Mytilus galloprovincialis MGAL_10B085742 Calpain, invertebrate

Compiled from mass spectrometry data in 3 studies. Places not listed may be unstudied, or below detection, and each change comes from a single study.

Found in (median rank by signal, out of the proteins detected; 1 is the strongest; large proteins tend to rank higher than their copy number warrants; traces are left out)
- gill; rank 580 of 3600 (1 study)
- oocytes; rank 860 of 2700 (1 study)
- hemocytes; rank 710 of 1100 (1 study)